# GRPEL1 – GrpE protein homolog in Macaca mulatta

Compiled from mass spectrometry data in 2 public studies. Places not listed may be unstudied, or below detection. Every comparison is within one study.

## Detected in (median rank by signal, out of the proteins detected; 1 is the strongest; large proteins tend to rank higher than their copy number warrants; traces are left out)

- adrenal gland | #740 of 7100 (1 study)
- liver | #940 of 4900 (1 study)
- heart | #860 of 3300 (1 study)
- thymus | #1500 of 6800 (1 study)
- kidney | #1500 of 5900 (1 study)
- hypothalamus | #1700 of 6100 (1 study)
- supramarginal gyrus | #1800 of 6200 (1 study)
- spleen | #1900 of 6400 (1 study)
- duodenum | #1800 of 5900 (1 study)
- ileocecum | #1700 of 5300 (1 study)
- entorhinal cortex | #870 of 1300 (1 study)
- pancreas | #1900 of 5300 (1 study)
- superior temporal gyrus | #2100 of 6000 (1 study)
- frontal pole | #2200 of 6000 (1 study)
- cecum | #2400 of 6500 (1 study)
- fallopian tube | #2400 of 6400 (1 study)
- stomach | #2600 of 6600 (1 study)
- pituitary gland | #3000 of 7200 (1 study)
- thyroid gland | #2500 of 5000 (1 study)
- hippocampus | #2800 of 5800 (1 study)
- ovary | #2600 of 4400 (1 study)
- skin of back | #2800 of 5300 (1 study)
- aortic arch | #2900 of 4800 (1 study)
- uterus | #3200 of 4800 (1 study)
- lung | #4000 of 6200 (1 study)